Proximity partners of MALT1 R518A in human Jurkat T cells by UltraID biotin labelling

MALT1 is a paracaspase that partners with CARD11 and BCL10 to transmit antigen-receptor signals to NF-κB in lymphocytes. MALT1-knockout Jurkat T cells were reconstituted with UltraID fused to MALT1 bearing an arginine-to-alanine substitution at residue 518. Biotin-tagged neighbouring proteins were captured on streptavidin and compared with cells expressing UltraID separated from MALT1 by a self-cleaving P2A peptide.

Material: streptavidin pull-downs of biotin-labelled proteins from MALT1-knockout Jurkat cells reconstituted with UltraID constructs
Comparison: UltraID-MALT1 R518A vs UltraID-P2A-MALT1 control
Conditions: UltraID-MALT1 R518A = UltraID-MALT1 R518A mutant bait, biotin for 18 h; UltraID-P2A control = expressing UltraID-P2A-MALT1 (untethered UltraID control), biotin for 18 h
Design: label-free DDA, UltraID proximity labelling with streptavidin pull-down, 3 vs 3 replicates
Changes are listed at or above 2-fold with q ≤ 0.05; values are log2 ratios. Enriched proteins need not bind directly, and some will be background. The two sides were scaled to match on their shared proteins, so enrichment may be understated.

Of 491 proteins compared, 19 were enriched.

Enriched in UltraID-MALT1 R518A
Gene,Log2 fold change,Same direction in
MALT1,+5.4,3/3
STIP1,+4.5,3/3
BCL10,+4.4,3/3
NUDC,+4.1,3/3
SUGT1,+3.6,3/3
NUDCD2,+3.5,3/3
HSPA8,+3.5,3/3
ST13/ST13P5/ST13P4,+3.3,3/3
AARS1,+2.5,3/3

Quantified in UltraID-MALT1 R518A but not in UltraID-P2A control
Gene,Replicates detected
NME1,3/3
DBN1,3/3
GCC1,3/3
NACA,3/3
FKBP4,3/3
NUDCD3,3/3
CUL2,3/3
PPP2R1A,3/3
NDRG3,3/3
CSDE1,3/3

BCL10 is enriched close to the bait, so the mutant still associates with its CBM partner. Much of the remaining list consists of HSP70/HSP90 chaperones and co-chaperones (STIP1, ST13, HSPA8, SUGT1, NUDC, NUDCD2, NUDCD3, FKBP4), which commonly surround an expressed fusion bait.